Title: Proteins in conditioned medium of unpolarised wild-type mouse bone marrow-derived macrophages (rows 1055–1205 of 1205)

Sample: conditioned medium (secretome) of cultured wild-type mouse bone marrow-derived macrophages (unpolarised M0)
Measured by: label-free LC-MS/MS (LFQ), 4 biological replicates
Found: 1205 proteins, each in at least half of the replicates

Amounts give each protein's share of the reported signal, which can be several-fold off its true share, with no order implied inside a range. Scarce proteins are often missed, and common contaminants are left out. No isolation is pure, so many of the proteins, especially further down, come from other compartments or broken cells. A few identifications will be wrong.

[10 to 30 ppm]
Gene name,Usual location
Aacs,cytoplasm and cytosol
Acaa1a/Acaa1b,peroxisome
Acbd3,Golgi and mitochondrion
Acot2/Acot1,mitochondrion
Acy1,cytoplasm
Ada,cell membrane and cell junction
Aimp2,cytoplasm and cytosol
Arf6,cytoplasm and cytosol
Bphl,mitochondrion
Cbr2,mitochondrion
Cd81,cell membrane and basolateral cell membrane
Cmas,nucleus
Cops5,cytoplasm and cytosol
Cops6,cytoplasm and nucleus
Cops8,cytoplasm and nucleus
Cpa4,secreted
Crat,endoplasmic reticulum and peroxisome
Cul3,nucleus and Golgi
Dctn4,cytoplasm and cytoskeleton
Ddah2,cytoplasm and mitochondrion
Ddi2,cytoplasm and cytosol
Ddx39a,nucleus and cytoplasm
Denr,cytoplasm
Dock2,endomembrane system and cytoplasm
Dync1li1,cytoplasm and chromosome
Eif4g1,cytoplasm and nucleus
Eif4h,cytoplasm and perinuclear region
Elmo1,cytoplasm and cell membrane
Etf1,cytoplasm
Fen1,nucleus and nucleolus
Fnta,
Gatd1,secreted and early endosome
Get3,cytoplasm and endoplasmic reticulum
Gpd1l,cytoplasm
H6pd,endoplasmic reticulum
Hck,cytoplasmic vesicle and secretory vesicle
Ilf2,nucleus and nucleolus
Impa2,cytoplasm
Inpp1,
Kpna3,cytoplasm and nucleus
Ly9,membrane and cell membrane
Mat2b,
Mdp1,
Metap1,cytoplasm
Ncf4,cytoplasm and cytosol
Niban1,cytoplasm and membrane
Nudt2,
Pdcd10,cytoplasm and Golgi
Pdcd5,
Pfdn2,nucleus and cytoplasm
Pld3,endoplasmic reticulum and lysosome
Por,endoplasmic reticulum
Ppp1r21,early endosome
Rap2b,recycling endosome membrane
Rbx1,cytoplasm and nucleus
Rhog,cell membrane
Rpe,
Rpia,
Rps6ka3,nucleus and cytoplasm
Rtn3,endoplasmic reticulum and Golgi
S100a8,secreted and cytoplasm
Skp1,
Smap,
Snx27,early endosome membrane and cytoplasm
Snx6,early endosome membrane and cytoplasmic vesicle
Srrm2,nucleus
Srsf5,nucleus
Tbca,cytoplasm and cytoskeleton
Thumpd1,
Tmpo,nucleus and chromosome
Tpk1,
Uba3,
Ube2m,
Ube2v2,
Upf1,cytoplasm and p-body
Usp15,cytoplasm and nucleus
Vps11,late endosome membrane and lysosome
Vps26c,endosome
Wdr82,nucleus and chromosome
Xpo7,cytoplasm and nucleus
Xpot,nucleus and cytoplasm

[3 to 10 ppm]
Gene name,Usual location
Abraxas2,cytoplasm and nucleus
Acp6,mitochondrion
Adam10,cell membrane and Golgi
Adrm1,cytoplasm and nucleus
Api5,nucleus and cytoplasm
Babam2,cytoplasm and nucleus
C1qtnf3,secreted
Casp1,cytoplasm and cell membrane
Ccdc93,early endosome
Chordc1,
Copg2,cytoplasm and cytosol
Cops2,cytoplasm and nucleus
Dnmt1,nucleus and cytoplasm
Dtd1,nucleus and cytoplasm
Ero1a,endoplasmic reticulum and Golgi
Etfa,mitochondrion
Gltp,cytoplasm
Gstm2,cytoplasm
Hdlbp,cytoplasm and nucleus
Hnmt,cytoplasm
Hnrnpdl,nucleus and cytoplasm
Hspa1a/Hspa1b,cytoplasm and nucleus
Ipo9,cytoplasm and nucleus
Isoc2a,cytoplasm and nucleus
Itgb1,cell membrane and cell projection
Kpna2,cytoplasm and nucleus
Lsm8,nucleus
Luc7l2,nucleus and nucleoplasm
Ly86,secreted and extracellular space
Lypla2,cytoplasm
Map1s,nucleus and cytoplasm
Necap2,cytoplasmic vesicle and clathrin-coated vesicle membrane
Nisch,cell membrane and cytoplasm
Npl,cytoplasm
Nt5c2,cytoplasm and cytosol
Pcbp2/Pcbp3,nucleus and cytoplasm
Pdlim5,postsynaptic density and presynapse
Pfdn5,nucleus
Pgm2l1,cytoplasm and cytosol
Pip4k2a,cell membrane and nucleus
Prkcd,cytoplasm and perinuclear region
Prps1,
Prpsap2,
Qsox1,Golgi and secreted
Rab10,cytoplasmic vesicle membrane and Golgi
Rigi,cytoplasm and cell projection
RTRAF,nucleus and cytoplasm
Septin8,cytoplasm and cytoskeleton
Sf1,nucleus
Sf3b4,nucleus
Sf3b6,nucleus
Slc25a5/Slc25a4,mitochondrion and membrane
Spag9,cytoplasm and perinuclear region
Stap1,nucleus and cytoplasm
Suclg2,mitochondrion
Tbcb,cytoplasm and cytoskeleton
Tnpo3,nucleus and cytoplasm
Trappc3,Golgi and endoplasmic reticulum
Ttll12,cytoplasm and midbody
Ubap2l,nucleus and chromosome
Ube3a,cytoplasm and nucleus
Ubqln2,cytoplasm and nucleus
Ufc1,
Vps16,late endosome membrane and lysosome
Znf207,nucleus and chromosome

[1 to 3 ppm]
Symbol,Usual location
Commd3,cytoplasm and nucleus
Hk2,mitochondrion and cytoplasm
Hpcal1,membrane
Nucb2,cytoplasm and perikaryon
Ufd1,nucleus and cytoplasm